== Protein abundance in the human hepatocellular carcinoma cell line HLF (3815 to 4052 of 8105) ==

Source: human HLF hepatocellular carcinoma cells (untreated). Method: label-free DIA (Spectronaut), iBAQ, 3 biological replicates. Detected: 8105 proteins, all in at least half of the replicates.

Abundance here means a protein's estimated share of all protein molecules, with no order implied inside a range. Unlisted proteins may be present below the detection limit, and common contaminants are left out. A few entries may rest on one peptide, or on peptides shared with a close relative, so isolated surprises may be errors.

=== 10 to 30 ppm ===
{"Gene name": "ADD3", "Accession": "Q9UEY8", "Protein name": "Gamma-adducin"}
{"Gene name": "ANKMY2", "Accession": "Q8IV38", "Protein name": "Ankyrin repeat and MYND domain-containing protein 2"}
{"Gene name": "APP", "Accession": "P05067", "Protein name": "Amyloid-beta precursor protein"}
{"Gene name": "ARL2BP", "Accession": "Q9Y2Y0", "Protein name": "ADP-ribosylation factor-like protein 2-binding protein"}
{"Gene name": "ARL4C", "Accession": "P56559", "Protein name": "ADP-ribosylation factor-like protein 4C"}
{"Gene name": "ASCC1", "Accession": "Q8N9N2", "Protein name": "Activating signal cointegrator 1 complex subunit 1"}
{"Gene name": "ASMTL", "Accession": "O95671", "Protein name": "Probable bifunctional dTTP/UTP pyrophosphatase/methyltransferase protein"}
{"Gene name": "ATP2B4", "Accession": "P23634", "Protein name": "Plasma membrane calcium-transporting ATPase 4"}
{"Gene name": "B3GAT3", "Accession": "O94766", "Protein name": "Galactosylgalactosylxylosylprotein 3-beta-glucuronosyltransferase 3"}
{"Gene name": "C15orf40", "Accession": "Q8WUR7", "Protein name": "UPF0235 protein C15orf40"}
{"Gene name": "C19orf25", "Accession": "Q9UFG5", "Protein name": "UPF0449 protein C19orf25"}
{"Gene name": "C2orf49", "Accession": "Q9BVC5", "Protein name": "Ashwin"}
{"Gene name": "CENPH", "Accession": "Q9H3R5", "Protein name": "Centromere protein H"}
{"Gene name": "COMMD1", "Accession": "Q8N668", "Protein name": "COMM domain-containing protein 1"}
{"Gene name": "COMMD4", "Accession": "Q9H0A8", "Protein name": "COMM domain-containing protein 4"}
{"Gene name": "CTU2", "Accession": "Q2VPK5", "Protein name": "Cytoplasmic tRNA 2-thiolation protein 2"}
{"Gene name": "CYRIA", "Accession": "Q9H0Q0", "Protein name": "CYFIP-related Rac1 interactor A"}
{"Gene name": "DDX51", "Accession": "Q8N8A6", "Protein name": "ATP-dependent RNA helicase DDX51"}
{"Gene name": "DHX33", "Accession": "Q9H6R0", "Protein name": "ATP-dependent RNA helicase DHX33"}
{"Gene name": "DNAJC21", "Accession": "Q5F1R6", "Protein name": "DnaJ homolog subfamily C member 21"}
{"Gene name": "ERRFI1", "Accession": "Q9UJM3", "Protein name": "ERBB receptor feedback inhibitor 1"}
{"Gene name": "EXOC5", "Accession": "O00471", "Protein name": "Exocyst complex component 5"}
{"Gene name": "FCF1", "Accession": "Q9Y324", "Protein name": "rRNA-processing protein FCF1 homolog"}
{"Gene name": "GAGE10", "Accession": "A6NGK3", "Protein name": "G antigen 10"}
{"Gene name": "GDAP2", "Accession": "Q9NXN4", "Protein name": "Ganglioside-induced differentiation-associated protein 2"}
{"Gene name": "GLG1", "Accession": "Q92896", "Protein name": "Golgi apparatus protein 1"}
{"Gene name": "GLTP", "Accession": "Q9NZD2", "Protein name": "Glycolipid transfer protein"}
{"Gene name": "GLUL", "Accession": "P15104", "Protein name": "Glutamine synthetase"}
{"Gene name": "GPN3", "Accession": "Q9UHW5", "Protein name": "GPN-loop GTPase 3"}
{"Gene name": "GSTA4", "Accession": "O15217", "Protein name": "Glutathione S-transferase A4"}
{"Gene name": "GTF2H3", "Accession": "Q13889", "Protein name": "General transcription factor IIH subunit 3"}
{"Gene name": "HLTF", "Accession": "Q14527", "Protein name": "Helicase-like transcription factor"}
{"Gene name": "IFT74", "Accession": "Q96LB3", "Protein name": "Intraflagellar transport protein 74 homolog"}
{"Gene name": "INIP", "Accession": "Q9NRY2", "Protein name": "SOSS complex subunit C"}
{"Gene name": "INPPL1", "Accession": "O15357", "Protein name": "Phosphatidylinositol 3,4,5-trisphosphate 5-phosphatase 2"}
{"Gene name": "ISCA2", "Accession": "Q86U28", "Protein name": "Iron-sulfur cluster assembly 2 homolog, mitochondrial"}
{"Gene name": "KIF23", "Accession": "Q02241", "Protein name": "Kinesin-like protein KIF23"}
{"Gene name": "KNOP1", "Accession": "Q1ED39", "Protein name": "Lysine-rich nucleolar protein 1"}
{"Gene name": "KPNA5", "Accession": "O15131", "Protein name": "Importin subunit alpha-6"}
{"Gene name": "LIPA", "Accession": "P38571", "Protein name": "Lysosomal acid lipase/cholesteryl ester hydrolase"}
{"Gene name": "LSG1", "Accession": "Q9H089", "Protein name": "Large subunit GTPase 1 homolog"}
{"Gene name": "LYSMD2", "Accession": "Q8IV50", "Protein name": "LysM and putative peptidoglycan-binding domain-containing protein 2"}
{"Gene name": "MAP7D3", "Accession": "Q8IWC1", "Protein name": "MAP7 domain-containing protein 3"}
{"Gene name": "MCU", "Accession": "Q8NE86", "Protein name": "Calcium uniporter protein, mitochondrial"}
{"Gene name": "MDC1", "Accession": "Q14676", "Protein name": "Mediator of DNA damage checkpoint protein 1"}
{"Gene name": "MLH1", "Accession": "P40692", "Protein name": "DNA mismatch repair protein Mlh1"}
{"Gene name": "MPHOSPH8", "Accession": "Q99549", "Protein name": "M-phase phosphoprotein 8"}
{"Gene name": "MRM1", "Accession": "Q6IN84", "Protein name": "rRNA methyltransferase 1, mitochondrial"}
{"Gene name": "MRPL35", "Accession": "Q9NZE8", "Protein name": "Large ribosomal subunit protein bL35m"}
{"Gene name": "MTPAP", "Accession": "Q9NVV4", "Protein name": "Poly(A) RNA polymerase, mitochondrial"}
{"Gene name": "NAF1", "Accession": "Q96HR8", "Protein name": "H/ACA ribonucleoprotein complex non-core subunit NAF1"}
{"Gene name": "NCOR2", "Accession": "Q9Y618", "Protein name": "Nuclear receptor corepressor 2"}
{"Gene name": "NPC1", "Accession": "O15118", "Protein name": "NPC intracellular cholesterol transporter 1"}
{"Gene name": "NSD2", "Accession": "O96028", "Protein name": "Histone-lysine N-methyltransferase NSD2"}
{"Gene name": "NUP160", "Accession": "Q12769", "Protein name": "Nuclear pore complex protein Nup160"}
{"Gene name": "ORC5", "Accession": "O43913", "Protein name": "Origin recognition complex subunit 5"}
{"Gene name": "PCM1", "Accession": "Q15154", "Protein name": "Pericentriolar material 1 protein"}
{"Gene name": "PDCL", "Accession": "Q13371", "Protein name": "Phosducin-like protein"}
{"Gene name": "PHF23", "Accession": "Q9BUL5", "Protein name": "PHD finger protein 23"}
{"Gene name": "PLAAT3", "Accession": "P53816", "Protein name": "Phospholipase A and acyltransferase 3"}
{"Gene name": "PLXNB2", "Accession": "O15031", "Protein name": "Plexin-B2"}
{"Gene name": "PPP1R9B", "Accession": "Q96SB3", "Protein name": "Neurabin-2"}
{"Gene name": "PPP6R1", "Accession": "Q9UPN7", "Protein name": "Serine/threonine-protein phosphatase 6 regulatory subunit 1"}
{"Gene name": "PREPL", "Accession": "Q4J6C6", "Protein name": "Prolyl endopeptidase-like"}
{"Gene name": "PRKAB1", "Accession": "Q9Y478", "Protein name": "5'-AMP-activated protein kinase subunit beta-1"}
{"Gene name": "PRNP", "Accession": "P04156", "Protein name": "Major prion protein"}
{"Gene name": "RAB31", "Accession": "Q13636", "Protein name": "Ras-related protein Rab-31"}
{"Gene name": "RAB8B", "Accession": "Q92930", "Protein name": "Ras-related protein Rab-8B"}
{"Gene name": "RBPJ", "Accession": "Q06330", "Protein name": "Recombining binding protein suppressor of hairless"}
{"Gene name": "RFWD3", "Accession": "Q6PCD5", "Protein name": "E3 ubiquitin-protein ligase RFWD3"}
{"Gene name": "RNF113A", "Accession": "O15541", "Protein name": "E3 ubiquitin-protein ligase RNF113A"}
{"Gene name": "RPAIN", "Accession": "Q86UA6", "Protein name": "RPA-interacting protein"}
{"Gene name": "RUSF1", "Accession": "Q96GQ5", "Protein name": "RUS family member 1"}
{"Gene name": "SAAL1", "Accession": "Q96ER3", "Protein name": "Protein SAAL1"}
{"Gene name": "SGTB", "Accession": "Q96EQ0", "Protein name": "Small glutamine-rich tetratricopeptide repeat-containing protein beta"}
{"Gene name": "SLC12A2", "Accession": "P55011", "Protein name": "Solute carrier family 12 member 2"}
{"Gene name": "SLC12A4", "Accession": "Q9UP95", "Protein name": "Solute carrier family 12 member 4"}
{"Gene name": "SLC39A7", "Accession": "Q92504", "Protein name": "Zinc transporter SLC39A7"}
{"Gene name": "SRPK2", "Accession": "P78362", "Protein name": "SRSF protein kinase 2"}
{"Gene name": "TERF2IP", "Accession": "Q9NYB0", "Protein name": "Telomeric repeat-binding factor 2-interacting protein 1"}
{"Gene name": "TEX36", "Accession": "Q5VZQ5", "Protein name": "Testis-expressed protein 36"}
{"Gene name": "TMEM209", "Accession": "Q96SK2", "Protein name": "Transmembrane protein 209"}
{"Gene name": "TMUB1", "Accession": "Q9BVT8", "Protein name": "Transmembrane and ubiquitin-like domain-containing protein 1"}
{"Gene name": "TYW5", "Accession": "A2RUC4", "Protein name": "tRNA wybutosine-synthesizing protein 5"}
{"Gene name": "USP16", "Accession": "Q9Y5T5", "Protein name": "Ubiquitin carboxyl-terminal hydrolase 16"}
{"Gene name": "USP24", "Accession": "Q9UPU5", "Protein name": "Ubiquitin carboxyl-terminal hydrolase 24"}
{"Gene name": "VMA22", "Accession": "Q96NT0", "Protein name": "Vacuolar ATPase assembly protein VMA22"}
{"Gene name": "VPS51", "Accession": "Q9UID3", "Protein name": "Vacuolar protein sorting-associated protein 51 homolog"}
{"Gene name": "VPS72", "Accession": "Q15906", "Protein name": "Vacuolar protein sorting-associated protein 72 homolog"}
{"Gene name": "WASHC2A", "Accession": "Q641Q2", "Protein name": "WASH complex subunit 2A"}
{"Gene name": "WDR26", "Accession": "Q9H7D7", "Protein name": "WD repeat-containing protein 26"}
{"Gene name": "WNT5B", "Accession": "Q9H1J7", "Protein name": "Protein Wnt-5b"}
{"Gene name": "WTAP", "Accession": "Q15007", "Protein name": "Pre-mRNA-splicing regulator WTAP"}

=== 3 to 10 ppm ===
{"Gene": "ABCB7", "Accession": "O75027", "Name": "Iron-sulfur clusters transporter ABCB7, mitochondrial"}
{"Gene": "ADO", "Accession": "Q96SZ5", "Name": "2-aminoethanethiol dioxygenase"}
{"Gene": "AKAP8", "Accession": "O43823", "Name": "A-kinase anchor protein 8"}
{"Gene": "ALKBH8", "Accession": "Q96BT7", "Name": "tRNA (carboxymethyluridine(34)-5-O)-methyltransferase ALKBH8"}
{"Gene": "ANO10", "Accession": "Q9NW15", "Name": "Anoctamin-10"}
{"Gene": "ANXA13", "Accession": "P27216", "Name": "Annexin A13"}
{"Gene": "ATF1", "Accession": "P18846", "Name": "Cyclic AMP-dependent transcription factor ATF-1"}
{"Gene": "ATG4B", "Accession": "Q9Y4P1", "Name": "Cysteine protease ATG4B"}
{"Gene": "BCAP29", "Accession": "Q9UHQ4", "Name": "B-cell receptor-associated protein 29"}
{"Gene": "BET1", "Accession": "O15155", "Name": "BET1 homolog"}
{"Gene": "BORCS5", "Accession": "Q969J3", "Name": "BLOC-1-related complex subunit 5"}
{"Gene": "BRD8", "Accession": "Q9H0E9", "Name": "Bromodomain-containing protein 8"}
{"Gene": "C1orf52", "Accession": "Q8N6N3", "Name": "UPF0690 protein C1orf52"}
{"Gene": "C4orf36", "Accession": "Q96KX1", "Name": "Uncharacterized protein C4orf36"}
{"Gene": "CDK5RAP1", "Accession": "Q96SZ6", "Name": "Mitochondrial tRNA methylthiotransferase CDK5RAP1"}
{"Gene": "CEBPB", "Accession": "P17676", "Name": "CCAAT/enhancer-binding protein beta"}
{"Gene": "CEP44", "Accession": "Q9C0F1", "Name": "Centrosomal protein of 44 kDa"}
{"Gene": "CHCHD6", "Accession": "Q9BRQ6", "Name": "MICOS complex subunit MIC25"}
{"Gene": "CHEK2", "Accession": "O96017", "Name": "Serine/threonine-protein kinase Chk2"}
{"Gene": "CHID1", "Accession": "Q9BWS9", "Name": "Chitinase domain-containing protein 1"}
{"Gene": "CIT", "Accession": "O14578", "Name": "Citron Rho-interacting kinase"}
{"Gene": "CLASP1", "Accession": "Q7Z460", "Name": "CLIP-associating protein 1"}
{"Gene": "COG4", "Accession": "Q9H9E3", "Name": "Conserved oligomeric Golgi complex subunit 4"}
{"Gene": "CPT2", "Accession": "P23786", "Name": "Carnitine O-palmitoyltransferase 2, mitochondrial"}
{"Gene": "DAXX", "Accession": "Q9UER7", "Name": "Death domain-associated protein 6"}
{"Gene": "DDX28", "Accession": "Q9NUL7", "Name": "Probable ATP-dependent RNA helicase DDX28"}
{"Gene": "DHX57", "Accession": "Q6P158", "Name": "Putative ATP-dependent RNA helicase DHX57"}
{"Gene": "DIDO1", "Accession": "Q9BTC0", "Name": "Death-inducer obliterator 1"}
{"Gene": "DUS3L", "Accession": "Q96G46", "Name": "tRNA-dihydrouridine(47) synthase [NAD(P)(+)]-like"}
{"Gene": "DVL2", "Accession": "O14641", "Name": "Segment polarity protein dishevelled homolog DVL-2"}
{"Gene": "DYNC2I2", "Accession": "Q96EX3", "Name": "Cytoplasmic dynein 2 intermediate chain 2"}
{"Gene": "ELMO2", "Accession": "Q96JJ3", "Name": "Engulfment and cell motility protein 2"}
{"Gene": "ELOVL7", "Accession": "A1L3X0", "Name": "Very long chain fatty acid elongase 7"}
{"Gene": "ENG", "Accession": "P17813", "Name": "Endoglin"}
{"Gene": "ENO3", "Accession": "P13929", "Name": "Beta-enolase"}
{"Gene": "EPM2AIP1", "Accession": "Q7L775", "Name": "EPM2A-interacting protein 1"}
{"Gene": "EPS8L2", "Accession": "Q9H6S3", "Name": "Epidermal growth factor receptor kinase substrate 8-like protein 2"}
{"Gene": "ESPN", "Accession": "B1AK53", "Name": "Espin"}
{"Gene": "F8A1", "Accession": "P23610", "Name": "40-kDa huntingtin-associated protein"}
{"Gene": "FADS2", "Accession": "O95864", "Name": "Acyl-CoA 6-desaturase"}
{"Gene": "FAM20B", "Accession": "O75063", "Name": "Glycosaminoglycan xylosylkinase"}
{"Gene": "FHL3", "Accession": "Q13643", "Name": "Four and a half LIM domains protein 3"}
{"Gene": "FIBP", "Accession": "O43427", "Name": "Acidic fibroblast growth factor intracellular-binding protein"}
{"Gene": "FKBP15", "Accession": "Q5T1M5", "Name": "FK506-binding protein 15"}
{"Gene": "FMC1", "Accession": "Q96HJ9", "Name": "Protein FMC1 homolog"}
{"Gene": "FOXRED1", "Accession": "Q96CU9", "Name": "FAD-dependent oxidoreductase domain-containing protein 1"}
{"Gene": "FUCA2", "Accession": "Q9BTY2", "Name": "Plasma alpha-L-fucosidase"}
{"Gene": "FYTTD1", "Accession": "Q96QD9", "Name": "UAP56-interacting factor"}
{"Gene": "GEM", "Accession": "P55040", "Name": "GTP-binding protein GEM"}
{"Gene": "GEMIN4", "Accession": "P57678", "Name": "Gem-associated protein 4"}
{"Gene": "GEMIN7", "Accession": "Q9H840", "Name": "Gem-associated protein 7"}
{"Gene": "GLRX2", "Accession": "Q9NS18", "Name": "Glutaredoxin-2, mitochondrial"}
{"Gene": "GOLGB1", "Accession": "Q14789", "Name": "Golgin subfamily B member 1"}
{"Gene": "GOLM1", "Accession": "Q8NBJ4", "Name": "Golgi membrane protein 1"}
{"Gene": "GPATCH11", "Accession": "Q8N954", "Name": "G patch domain-containing protein 11"}
{"Gene": "GTF3C2", "Accession": "Q8WUA4", "Name": "General transcription factor 3C polypeptide 2"}
{"Gene": "HABP2", "Accession": "Q14520", "Name": "Factor VII-activating protease"}
{"Gene": "HDAC6", "Accession": "Q9UBN7", "Name": "Protein deacetylase HDAC6"}
{"Gene": "HDHD2", "Accession": "Q9H0R4", "Name": "Haloacid dehalogenase-like hydrolase domain-containing protein 2"}
{"Gene": "HMGN2", "Accession": "P05204", "Name": "Non-histone chromosomal protein HMG-17"}
{"Gene": "HTRA2", "Accession": "O43464", "Name": "Serine protease HTRA2, mitochondrial"}
{"Gene": "ITSN2", "Accession": "Q9NZM3", "Name": "Intersectin-2"}
{"Gene": "JAM3", "Accession": "Q9BX67", "Name": "Junctional adhesion molecule C"}
{"Gene": "KCT2", "Accession": "Q8NC54", "Name": "Keratinocyte-associated transmembrane protein 2"}
{"Gene": "KEAP1", "Accession": "Q14145", "Name": "Kelch-like ECH-associated protein 1"}
{"Gene": "KIF3A", "Accession": "Q9Y496", "Name": "Kinesin-like protein KIF3A"}
{"Gene": "KIF3B", "Accession": "O15066", "Name": "Kinesin-like protein KIF3B"}
{"Gene": "LARS2", "Accession": "Q15031", "Name": "Leucine--tRNA ligase, mitochondrial"}
{"Gene": "LDLR", "Accession": "P01130", "Name": "Low-density lipoprotein receptor"}
{"Gene": "LYRM2", "Accession": "Q9NU23", "Name": "LYR motif-containing protein 2"}
{"Gene": "MAGEA3", "Accession": "P43357", "Name": "Melanoma-associated antigen 3"}
{"Gene": "MAP2K4", "Accession": "P45985", "Name": "Dual specificity mitogen-activated protein kinase kinase 4"}
{"Gene": "MB21D2", "Accession": "Q8IYB1", "Name": "Nucleotidyltransferase MB21D2"}
{"Gene": "MED17", "Accession": "Q9NVC6", "Name": "Mediator of RNA polymerase II transcription subunit 17"}
{"Gene": "METTL16", "Accession": "Q86W50", "Name": "RNA N(6)-adenosine-methyltransferase METTL16"}
{"Gene": "MNAT1", "Accession": "P51948", "Name": "CDK-activating kinase assembly factor MAT1"}
{"Gene": "MRPL30", "Accession": "Q8TCC3", "Name": "Large ribosomal subunit protein uL30m"}
{"Gene": "MRPS12", "Accession": "O15235", "Name": "Small ribosomal subunit protein uS12m"}
{"Gene": "MRTFB", "Accession": "Q9ULH7", "Name": "Myocardin-related transcription factor B"}
{"Gene": "MSMO1", "Accession": "Q15800", "Name": "Methylsterol monooxygenase 1"}
{"Gene": "MT-ND3", "Accession": "P03897", "Name": "NADH-ubiquinone oxidoreductase chain 3"}
{"Gene": "MTMR1", "Accession": "Q13613", "Name": "Phosphatidylinositol-3-phosphate phosphatase MTMR1"}
{"Gene": "NAA11", "Accession": "Q9BSU3", "Name": "N-alpha-acetyltransferase 11"}
{"Gene": "NARS2", "Accession": "Q96I59", "Name": "Asparaginyl-tRNA synthetase"}
{"Gene": "NEK9", "Accession": "Q8TD19", "Name": "Serine/threonine-protein kinase Nek9"}
{"Gene": "NMNAT1", "Accession": "Q9HAN9", "Name": "Nicotinamide/nicotinic acid mononucleotide adenylyltransferase 1"}
{"Gene": "NNT", "Accession": "Q13423", "Name": "NAD(P) transhydrogenase, mitochondrial"}
{"Gene": "NOTCH2", "Accession": "Q04721", "Name": "Neurogenic locus notch homolog protein 2"}
{"Gene": "NSL1", "Accession": "Q96IY1", "Name": "Kinetochore-associated protein NSL1 homolog"}
{"Gene": "OGG1", "Accession": "O15527", "Name": "N-glycosylase/DNA lyase"}
{"Gene": "ORC6", "Accession": "Q9Y5N6", "Name": "Origin recognition complex subunit 6"}
{"Gene": "PDCD2", "Accession": "Q16342", "Name": "Programmed cell death protein 2"}
{"Gene": "PLGRKT", "Accession": "Q9HBL7", "Name": "Plasminogen receptor (KT)"}
{"Gene": "PNPLA6", "Accession": "Q8IY17", "Name": "Patatin-like phospholipase domain-containing protein 6"}
{"Gene": "PPFIA1", "Accession": "Q13136", "Name": "Liprin-alpha-1"}
{"Gene": "PPFIBP1", "Accession": "Q86W92", "Name": "Liprin-beta-1"}
{"Gene": "PPP3R1", "Accession": "P63098", "Name": "Calcineurin subunit B type 1"}
{"Gene": "PRC1", "Accession": "O43663", "Name": "Protein regulator of cytokinesis 1"}
{"Gene": "PRCC", "Accession": "Q92733", "Name": "Proline-rich protein PRCC"}
{"Gene": "PRUNE1", "Accession": "Q86TP1", "Name": "Exopolyphosphatase PRUNE1"}
{"Gene": "PTPN12", "Accession": "Q05209", "Name": "Tyrosine-protein phosphatase non-receptor type 12"}
{"Gene": "QTRT2", "Accession": "Q9H974", "Name": "Queuine tRNA-ribosyltransferase accessory subunit 2"}
{"Gene": "RCCD1", "Accession": "A6NED2", "Name": "RCC1 domain-containing protein 1"}
{"Gene": "RCOR1", "Accession": "Q9UKL0", "Name": "REST corepressor 1"}
{"Gene": "RDH13", "Accession": "Q8NBN7", "Name": "Retinol dehydrogenase 13"}
{"Gene": "RDH14", "Accession": "Q9HBH5", "Name": "Retinol dehydrogenase 14"}
{"Gene": "RFK", "Accession": "Q969G6", "Name": "Riboflavin kinase"}
{"Gene": "RGS19", "Accession": "P49795", "Name": "Regulator of G-protein signaling 19"}
{"Gene": "RHOB", "Accession": "P62745", "Name": "Rho-related GTP-binding protein RhoB"}
{"Gene": "SCRN3", "Accession": "Q0VDG4", "Name": "Secernin-3"}
{"Gene": "SIPA1", "Accession": "Q96FS4", "Name": "Signal-induced proliferation-associated protein 1"}
{"Gene": "SKA3", "Accession": "Q8IX90", "Name": "Spindle and kinetochore-associated protein 3"}
{"Gene": "SLC25A18", "Accession": "Q9H1K4", "Name": "Mitochondrial glutamate carrier 2"}
{"Gene": "SLC4A7", "Accession": "Q9Y6M7", "Name": "Sodium bicarbonate cotransporter 3"}
{"Gene": "STK10", "Accession": "O94804", "Name": "Serine/threonine-protein kinase 10"}
{"Gene": "STX10", "Accession": "O60499", "Name": "Syntaxin-10"}
{"Gene": "STX18", "Accession": "Q9P2W9", "Name": "Syntaxin-18"}
{"Gene": "TAF15", "Accession": "Q92804", "Name": "TATA-binding protein-associated factor 2N"}
{"Gene": "TAP1", "Accession": "Q03518", "Name": "Antigen peptide transporter 1"}
{"Gene": "TBC1D10A", "Accession": "Q9BXI6", "Name": "TBC1 domain family member 10A"}
{"Gene": "TIMM8B", "Accession": "Q9Y5J9", "Name": "Mitochondrial import inner membrane translocase subunit Tim8 B"}
{"Gene": "TIMP1", "Accession": "P01033", "Name": "Metalloproteinase inhibitor 1"}
{"Gene": "TMEM65", "Accession": "Q6PI78", "Name": "Transmembrane protein 65"}
{"Gene": "TMF1", "Accession": "P82094", "Name": "TATA element modulatory factor"}
{"Gene": "TMTC3", "Accession": "Q6ZXV5", "Name": "Protein O-mannosyl-transferase TMTC3"}
{"Gene": "TNFRSF12A", "Accession": "Q9NP84", "Name": "Tumor necrosis factor receptor superfamily member 12A"}
{"Gene": "TOR1AIP2", "Accession": "Q8NFQ8", "Name": "Torsin-1A-interacting protein 2"}
{"Gene": "TRAPPC8", "Accession": "Q9Y2L5", "Name": "Trafficking protein particle complex subunit 8"}
{"Gene": "TRIP4", "Accession": "Q15650", "Name": "Activating signal cointegrator 1"}
{"Gene": "TRMT2A", "Accession": "Q8IZ69", "Name": "tRNA (uracil-5-)-methyltransferase homolog A"}
{"Gene": "TRPV2", "Accession": "Q9Y5S1", "Name": "Transient receptor potential cation channel subfamily V member 2"}
{"Gene": "TTC19", "Accession": "Q6DKK2", "Name": "Tetratricopeptide repeat protein 19, mitochondrial"}
{"Gene": "TWSG1", "Accession": "Q9GZX9", "Name": "Twisted gastrulation protein homolog 1"}
{"Gene": "UACA", "Accession": "Q9BZF9", "Name": "Uveal autoantigen with coiled-coil domains and ankyrin repeats"}
{"Gene": "UBE2B", "Accession": "P63146", "Name": "Ubiquitin-conjugating enzyme E2 B"}
{"Gene": "USP8", "Accession": "P40818", "Name": "Ubiquitin carboxyl-terminal hydrolase 8"}
{"Gene": "UXT", "Accession": "Q9UBK9", "Name": "Protein UXT"}
{"Gene": "VPS52", "Accession": "Q8N1B4", "Name": "Vacuolar protein sorting-associated protein 52 homolog"}
{"Gene": "WDR73", "Accession": "Q6P4I2", "Name": "Integrator complex assembly factor WDR73"}
{"Gene": "WWTR1", "Accession": "Q9GZV5", "Name": "WW domain-containing transcription regulator protein 1"}
{"Gene": "YIPF4", "Accession": "Q9BSR8", "Name": "Protein YIPF4"}
{"Gene": "ZC3HC1", "Accession": "Q86WB0", "Name": "Zinc finger C3HC-type protein 1"}
{"Gene": "ZNF330", "Accession": "Q9Y3S2", "Name": "Zinc finger protein 330"}
{"Gene": "ZNF512", "Accession": "Q96ME7", "Name": "Zinc finger protein 512"}
{"Gene": "ZNF830", "Accession": "Q96NB3", "Name": "Zinc finger protein 830"}